Equus caballus HNRNPH2 (Heteroous nuclear ribonucleoprotein H2)

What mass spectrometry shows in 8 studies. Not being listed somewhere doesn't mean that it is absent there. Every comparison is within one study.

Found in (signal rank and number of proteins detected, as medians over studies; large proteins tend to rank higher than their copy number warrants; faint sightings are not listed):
- yolk sac fluid	#440 of 660 (1 study)
- right ventricle	#1200 of 4600 (1 study)
- articular cartilage	#1100 of 3000 (1 study)
- common digital extensor tendon	#1200 of 3800 (1 study)
- superficial digital flexor tendon	#1400 of 4600 (1 study)
- right atrium	#1400 of 3900 (2 studies, 1200 to 1600)
- endometrium	#1000 of 2000 (1 study)
- left atrium	#1300 of 3100 (3 studies, 1200 to 1600)
- left ventricle	#1600 of 3600 (2 studies, 1200 to 1900)
- deep digital flexor tendon	#1700 of 3900 (1 study)
- myofibroblasts	#1700 of 3200 (1 study)